## Putative tRNA-binding protein YtpR (ytpR) in Bacillus subtilis

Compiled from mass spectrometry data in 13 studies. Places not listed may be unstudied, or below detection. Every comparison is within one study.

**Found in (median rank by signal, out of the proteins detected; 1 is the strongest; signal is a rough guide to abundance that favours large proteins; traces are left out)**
spores and germinating cells — no. 260 of 1500 (1 study)
cultured cells — no. 290 of 1600 (8 studies, middle half 240 to 330)
pellicle biofilm — no. 430 of 2500 (1 study)
spores — no. 420 of 1500 (2 studies, 330 to 510)

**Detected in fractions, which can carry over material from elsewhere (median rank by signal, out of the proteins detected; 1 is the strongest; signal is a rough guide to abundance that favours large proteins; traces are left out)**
cultured cells, soluble fraction — no. 150 of 1700 (1 study)
cultured cells, cytosol — no. 200 of 1100 (1 study)

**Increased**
ymcA deletion vs (p)ppGpp0 parent, late exponential phase — Bacillus subtilis 168 cells grown in LB — 2.6× (n=4)

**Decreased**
60 min at 54 °C vs before heat shock, wild type — Bacillus subtilis cultures grown in LB medium at 37 °C — 2× (n=3)